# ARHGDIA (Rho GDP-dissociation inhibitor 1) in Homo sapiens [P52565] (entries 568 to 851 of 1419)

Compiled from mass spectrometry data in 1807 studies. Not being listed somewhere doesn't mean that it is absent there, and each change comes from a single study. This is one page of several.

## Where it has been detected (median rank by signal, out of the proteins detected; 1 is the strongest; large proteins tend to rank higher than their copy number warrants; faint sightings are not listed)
LUHMES cells; #440 of 4700 (2 studies, 320 to 550)
cerebellum; #390 of 3700 (5 studies, 180 to 940)
kidney; #350 of 3000 (9 studies, middle half 270 to 680)
white matter; #290 of 2000 (6 studies, 130 to 460)
dentate gyrus; #450 of 4900 (1 study)
saliva; #180 of 750 (12 studies, middle half 150 to 230)
SK-MEL-28 cells; #540 of 7000 (2 studies, 410 to 670)
surgical drain fluid; #270 of 1700 (1 study)
pluripotent stem cells; #490 of 5600 (1 study)
nasal epithelium ALI culture (Homo sapiens with Severe acute respiratory syndrome coronavirus 2); #420 of 4300 (1 study)
fibroblastic foci; #290 of 2000 (2 studies, 250 to 320)
astrocytes; #410 of 4000 (3 studies, 300 to 720)
retinal pigment epithelium; #550 of 7100 (1 study)
uterine fluid; #320 of 2400 (1 study)
KKU-100 cells; #74 of 130 (1 study)
iPSC-derived podocytes; #380 of 3400 (1 study)
MKL-1 cells (Homo sapiens with Merkel cell polyomavirus); #410 of 3900 (1 study)
NT2-D1 cells; #460 of 4800 (1 study)
cortical organoids; #460 of 4800 (5 studies, 180 to 1300)
outer annulus fibrosus; #260 of 1500 (1 study)
carotid artery; #230 of 1200 (2 studies, 160 to 300)
prostate cancer organoids; #560 of 7100 (1 study)
HFFF-TERT fibroblasts (Homo sapiens with human cytomegalovirus); #510 of 5800 (1 study)
semen; #180 of 720 (1 study)
neural retina; #190 of 810 (1 study)
hTERT RPE-1 cells; #570 of 7100 (3 studies, 93 to 840)
mature scar; #260 of 1400 (1 study)
HFFF-TERT fibroblasts; #570 of 6900 (2 studies, 460 to 670)
RERF-LC-KJ cells; #390 of 3300 (1 study)
MAST109 cells; #640 of 8700 (1 study)
liver; #470 of 4700 (21 studies, middle half 370 to 780)
HaCaT cells; #320 of 2200 (10 studies, middle half 280 to 420)
hepatocyte-like cells; #390 of 3300 (1 study)
DKFZ-BT66 cells; #520 of 5700 (1 study)
ovary; #410 of 3600 (2 studies, 340 to 480)
retina; #440 of 4100 (2 studies, 260 to 620)
colorectal cancer organoids; #470 of 4600 (4 studies, 92 to 880)
placenta; #270 of 1600 (3 studies, 180 to 600)
Tig120 fibroblasts; #400 of 3500 (1 study)
acute myeloid leukemia cells; #450 of 4300 (1 study)
dermis; #330 of 2300 (3 studies, 240 to 470)
VL-17A cells; #540 of 6100 (1 study)
honeycomb cyst airway; #410 of 3500 (1 study)
UPMM3 cells; #400 of 3200 (1 study)
HFFF-TERT fibroblasts (Homo sapiens with Vaccinia virus); #580 of 6900 (2 studies, 450 to 710)
primary hepatocytes; #490 of 4900 (3 studies, 450 to 500)
prostate tumor xenograft; #270 of 1500 (1 study)
PNT1A cells; #510 of 5300 (1 study)
UPMM2 cells; #390 of 3000 (1 study)
Ishikawa cells; #520 of 5400 (2 studies, 120 to 910)
HCC1937 cells; #450 of 4100 (1 study)
iPSC-derived neural stem cells (Homo sapiens with Zika virus); #280 of 1500 (1 study)
medulla-derived Silk-Ovarioids; #170 of 580 (1 study)
imBMEP-A cells; #420 of 3500 (1 study)
induced pluripotent stem cells; #600 of 7000 (20 studies, middle half 460 to 1400)
skin; #320 of 2000 (15 studies, middle half 230 to 360)
sperm; #420 of 3300 (8 studies, middle half 230 to 510)
A-498 cells; #530 of 5300 (2 studies, 330 to 730)
subplate; #210 of 830 (1 study)
HEK293A cells; #480 of 4400 (1 study)
PEO1 cells; #580 of 6300 (1 study)
endothelial cells; #380 of 2700 (2 studies, 170 to 590)
epiretinal membrane; #250 of 1200 (1 study)
iPSC-derived skeletal muscle cells; #250 of 1200 (1 study)
iPSC-derived endothelial cells; #600 of 6700 (1 study)
T-ALL cells; #510 of 4800 (2 studies, 260 to 760)
sural nerve; #220 of 920 (1 study)
Caco-2 cells; #500 of 4500 (7 studies, 97 to 840)
iPSC-derived cortical neurons; #550 of 5500 (2 studies, 500 to 600)
hESC-derived organoids; #630 of 7200 (1 study)
pancreas; #380 of 2600 (7 studies, 45 to 500)
inner annulus fibrosus; #240 of 970 (1 study)
sputum; #280 of 1400 (4 studies, 240 to 340)
spinal cord; #220 of 820 (1 study)
oocytes; #330 of 1900 (1 study)
SET-2 cells; #580 of 5900 (1 study)
dorsal subventricular zone; #210 of 770 (1 study)
skin tumor; #450 of 3500 (2 studies, 190 to 710)
Calu-3 cells; #650 of 7400 (2 studies, 240 to 1100)
iPSC-derived neural stem cells; #290 of 1500 (1 study)
Caco-2 cells (Homo sapiens with Severe acute respiratory syndrome coronavirus 2); #540 of 5100 (4 studies, 420 to 680)
RC-K8 cells; #680 of 7800 (1 study)
bronchial epithelial cells; #470 of 3700 (3 studies, 110 to 740)
3D intestinal model; #250 of 1100 (1 study)
SCaBER cells; #570 of 5400 (1 study)
vertebra; #580 of 5700 (1 study)
2102Ep cells; #440 of 3200 (1 study)
red blood cells; #190 of 610 (6 studies, 160 to 330)
hepatocyte spheroids; #440 of 3200 (3 studies, 410 to 830)
cardiac microtissue; #450 of 3300 (1 study)
glomerulus; #330 of 1800 (5 studies, 230 to 360)
HSMM-C3 cells; #500 of 4100 (1 study)
colon organoids; #450 of 3300 (3 studies, 210 to 530)
left ventricle myocardium; #400 of 2700 (3 studies, 400 to 540)
KBM-7 cells; #680 of 7500 (1 study)
right atrium; #570 of 5200 (2 studies, 550 to 580)
breast cell lines; #380 of 2300 (1 study)
fibroblasts (Homo sapiens with Murine respirovirus); #670 of 7300 (1 study)
mitral valve; #340 of 1900 (2 studies, 230 to 450)
skull; #510 of 4200 (2 studies, 390 to 640)
left atrium; #580 of 5300 (1 study)
KM12 cells; #590 of 5500 (2 studies, 550 to 620)
heart; #420 of 2800 (5 studies, 380 to 950)
ACH-3P cells; #400 of 2600 (1 study)
H1688 cells; #370 of 2200 (1 study)
placental villi (Homo sapiens with Zika virus); #450 of 3200 (1 study)
lateral ganglionic eminence; #220 of 770 (1 study)
K029A cells; #650 of 6600 (1 study)
HEL cells; #590 of 5500 (1 study)
bone marrow plasma cells; #570 of 4900 (2 studies, 160 to 990)
HCA2 fibroblasts; #360 of 2000 (1 study)
MDA-MB-415 cells; #520 of 4000 (1 study)
left atrial appendage; #380 of 2200 (1 study)
nasal mucosa; #400 of 2400 (2 studies, 150 to 650)
esophagus; #430 of 2800 (6 studies, 150 to 850)
differentiated neural progenitor cells; #630 of 5900 (1 study)
Huh7 cells (Homo sapiens with Severe acute respiratory syndrome coronavirus 2); #630 of 5900 (2 studies, 440 to 820)
GP2d cells; #650 of 6200 (1 study)
right ventricle myocardium; #420 of 2600 (1 study)
tumor-associated macrophages; #560 of 4700 (2 studies, 180 to 950)
LM3 cells; #600 of 5300 (1 study)
temporal cortex; #570 of 4800 (2 studies, 500 to 650)
HFE145 cells; #400 of 2400 (1 study)
cortex-derived Silk-Ovarioids; #200 of 580 (1 study)
ascending colon; #400 of 2300 (1 study)
placental villi; #480 of 3200 (1 study)
BT12 cells; #410 of 2400 (1 study)
muscle-tendon tissue; #460 of 3000 (1 study)
HFFF-TERT fibroblasts (Homo sapiens with Human betaherpesvirus 5); #700 of 7000 (2 studies, 490 to 920)
abdominal aorta; #210 of 600 (1 study)
saliva (microbial community with Homo sapiens); #280 of 1100 (1 study)
cancer-associated fibroblasts; #690 of 6700 (2 studies, 460 to 920)
epithelium overlying fibroblastic foci; #420 of 2500 (1 study)
peritoneum; #150 of 320 (1 study)
nasal secretions; #320 of 1400 (1 study)
NALM-6 cells; #770 of 8100 (1 study)
HepaRG cells; #400 of 2200 (3 studies, 290 to 1000)
carotid atherosclerotic plaque; #470 of 3000 (2 studies, 430 to 510)
medial ganglionic eminence; #240 of 760 (1 study)
cartilage; #220 of 620 (1 study)
appendix; #390 of 2000 (1 study)
EBC-1 cells; #610 of 5000 (2 studies, 500 to 720)
blood serum; #320 of 1300 (1 study)
HCCLM3 cells; #670 of 5800 (1 study)
adipocytes; #530 of 3700 (2 studies, 280 to 790)
astrocytes (Homo sapiens with Severe acute respiratory syndrome coronavirus 2); #650 of 5600 (1 study)
SU.86.86 cells; #780 of 7900 (1 study)
ovarian carcinoma; #580 of 4400 (1 study)
iPSC-derived cardiomyocytes; #600 of 4600 (8 studies, middle half 460 to 740)
prefrontal cortex; #360 of 1600 (3 studies, 150 to 540)
distal colon; #350 of 1600 (1 study)
cerebellar white matter; #260 of 890 (1 study)
BT-20 cells; #690 of 6000 (2 studies, 460 to 930)
UM-UC-3 cells; #570 of 4100 (2 studies, 380 to 770)
amniotic fluid cells; #370 of 1800 (3 studies, 350 to 530)
bile; #400 of 2000 (2 studies, 360 to 450)
HK-2 cells; #610 of 4600 (2 studies)
Huh7 cells (Homo sapiens with SARS coronavirus); #720 of 6500 (1 study)
cardiac organoids; #650 of 5200 (2 studies, 480 to 830)
proximal colon; #360 of 1600 (1 study)
kidney perfusate; #160 of 310 (1 study)
hepatic stellate cells; #730 of 6400 (1 study)
SiHa cells (Homo sapiens with Human papillomavirus type 16); #570 of 3900 (1 study)
soleus muscle; #620 of 4700 (2 studies, 480 to 760)
kidney tubules; #640 of 5000 (1 study)
skeletal muscle organoids; #280 of 920 (1 study)
CuFi-5 cells; #560 of 3700 (1 study)
NCI-H838 cells; #520 of 3100 (1 study)
exocrine pancreas parenchyma; #460 of 2500 (1 study)
skeletal muscle myotubes; #540 of 3400 (2 studies, 130 to 940)
left ventricle; #660 of 5000 (5 studies, 310 to 810)
mesangial cells; #760 of 6800 (1 study)
cervical squamous cell carcinoma cells; #740 of 6300 (1 study)
striatum; #270 of 840 (1 study)
thrombus; #390 of 1800 (2 studies, 280 to 510)
hippocampal graft (Homo sapiens with Mus musculus); #820 of 7600 (1 study)
terminal ileum; #370 of 1500 (1 study)
small airway; #480 of 2600 (1 study)
UPMD2 cells; #530 of 3200 (1 study)
breast lobules; #290 of 900 (1 study)
NCI-H660 cells; #930 of 9500 (1 study)
Hep3B2.1-7 cells; #780 of 6600 (1 study)
H1944 cells; #490 of 2700 (1 study)
sweat; #290 of 920 (2 studies, 280 to 300)
drain fluid; #370 of 1500 (1 study)
T24 cells; #530 of 3000 (3 studies, 180 to 810)
reticulocytes; #330 of 1200 (1 study)
3D bone model; #560 of 3300 (1 study)
organotypic epidermis; #800 of 6700 (1 study)
alveoli; #370 of 1400 (1 study)
SCC13 cells; #650 of 4400 (1 study)
middle temporal gyrus; #560 of 3200 (1 study)
metastatic tumor; #450 of 2100 (1 study)
MO3.13 cells; #420 of 1800 (4 studies, 68 to 790)
HaCaT cells (Homo sapiens with Human alphaherpesvirus 1); #750 of 5800 (1 study)
bone marrow leukemic blasts; #460 of 2200 (1 study)
lung airway cells; #380 of 1500 (1 study)
umbilical artery; #220 of 500 (1 study)
adrenal medulla; #490 of 2400 (1 study)
skull bone marrow; #660 of 4300 (1 study)
iPSC-derived cardioids; #680 of 4600 (1 study)
Ewing sarcoma xenograft tumors (Homo sapiens with Mus musculus); #760 of 5600 (1 study)
BeWo b30 cells; #640 of 4000 (1 study)
ventricular zone; #520 of 2600 (1 study)
bronchoalveolar lavage fluid (Homo sapiens with Severe acute respiratory syndrome coronavirus 2); #270 of 720 (1 study)
myocardium; #540 of 2800 (1 study)
HEK293T cells (Homo sapiens with Human immunodeficiency virus 2); #290 of 820 (1 study)
Mast97 cells; #960 of 8700 (1 study)
dental plaque (microbial community with Homo sapiens); #510 of 2500 (1 study)
HEK293T cells (Homo sapiens with Severe acute respiratory syndrome coronavirus 2); #740 of 5200 (1 study)
CHME3 cells; #640 of 3800 (1 study)
KYSE-270 cells; #940 of 8300 (1 study)
brain microvascular endothelial cells; #730 of 4900 (5 studies, 140 to 820)
mural thrombus; #440 of 1700 (1 study)
B-ALL cells; #450 of 1800 (1 study)
glomeruli; #300 of 790 (5 studies, 150 to 460)
NP/inner annulus fibrosus; #330 of 990 (1 study)
Huh7 cells (Homo sapiens with Dengue virus); #450 of 1800 (1 study)
THP-1 macrophages (Homo sapiens with Vaccinia virus); #900 of 7200 (1 study)
astrocytes (Homo sapiens with Human immunodeficiency virus 1 with Severe acute respiratory syndrome coronavirus 2); #790 of 5600 (1 study)
induced neurons; #810 of 5900 (5 studies, 390 to 1700)
A549 cells (Homo sapiens with Human adenovirus C serotype 5); #790 of 5600 (1 study)
cortical plate; #540 of 2600 (1 study)
H4 cells; #760 of 5100 (1 study)
oral squamous cell carcinoma tissue; #440 of 1700 (1 study)
MOLT-4 cells; #800 of 5600 (2 studies, 700 to 910)
wound fluid; #300 of 750 (1 study)
epidermal keratinocytes; #590 of 2900 (3 studies, 140 to 1100)
articular cartilage; #270 of 630 (3 studies, 220 to 380)
RD cells (Homo sapiens with Enterovirus A71); #550 of 2600 (1 study)
kidney tubulointerstitium; #900 of 6800 (1 study)
TEX cells; #900 of 6800 (1 study)
interventricular septum; #810 of 5400 (1 study)
lymph node perfusate; #430 of 1500 (1 study)
induced hepatocytes; #860 of 5900 (1 study)
MCF7 and T47D cells; #960 of 7400 (1 study)
WM-266-4 cells; #560 of 2500 (1 study)
inner limiting membrane; #290 of 670 (1 study)
synovial membrane; #940 of 7000 (1 study)
KCNR cells; #1100 of 8700 (1 study)
H292 cells; #470 of 1700 (1 study)
hepatocytes; #680 of 3500 (7 studies, 370 to 1200)
sensorimotor cortex; #650 of 3200 (1 study)
C-28/I2 cells; #710 of 3800 (1 study)
liver microtissues; #420 of 1300 (1 study)
TIG-3 cells; #940 of 6700 (1 study)
urothelial tumor cells; #700 of 3700 (1 study)
dermal microvascular endothelial cells; #950 of 6700 (2 studies, 930 to 970)
A549-hACE2 cells (Homo sapiens with Severe acute respiratory syndrome coronavirus 2); #960 of 6700 (1 study)
tumor; #930 of 6200 (1 study)
vagina (microbial community with Homo sapiens); #270 of 520 (1 study)
Purkinje cells; #700 of 3400 (1 study)
A549-hACE2 cells; #980 of 6700 (1 study)
liver spheroids; #740 of 3700 (2 studies, 690 to 780)
H1975 cells; #660 of 3000 (1 study)
intestinal organoids; #420 of 1200 (2 studies, 340 to 500)
meninges; #650 of 2800 (2 studies, 240 to 1000)
SUIT-2.028 cells; #520 of 1700 (1 study)
epidermis; #560 of 2100 (4 studies, 330 to 720)
cervix; #260 of 460 (1 study)
WaGa cells (Homo sapiens with Merkel cell polyomavirus); #800 of 4200 (1 study)
LNCaP-abl cells; #540 of 1900 (1 study)
prostate cancer cells; #1100 of 8400 (2 studies, 300 to 2000)
skeletal muscle interstitial fluid; #240 of 380 (1 study)
RH36 cells; #820 of 4300 (1 study)
NCI-H292 cells; #580 of 2000 (1 study)
renal proximal tubular epithelial cells (Homo sapiens with BK polyomavirus); #1100 of 7500 (1 study)
OV231 cells; #1100 of 7200 (1 study)
HSC-6 cells; #740 of 3200 (1 study)
NCI-H1568 cells; #1100 of 7200 (1 study)
BJ fibroblasts; #650 of 2500 (1 study)
diffuse intrinsic pontine glioma cells; #670 of 2600 (1 study)
tubulointerstitium; #470 of 1300 (1 study)
cerebral arteries; #270 of 430 (1 study)
renal proximal tubular epithelial cells; #1200 of 7500 (1 study)
lymphoblastoid cells; #800 of 3600 (2 studies, 480 to 1100)
Burkitt lymphoma tumor; #920 of 4900 (1 study)
follicular fluid; #420 of 980 (1 study)
mammary gland; #420 of 950 (1 study)
SF188 cells; #720 of 2800 (1 study)
vertebra bone marrow; #1000 of 5400 (1 study)
heart left ventricle; #760 of 3100 (5 studies, 520 to 870)
valve interstitial cells; #1200 of 7600 (1 study)
iPSC-derived cardiac cells; #1100 of 6800 (1 study)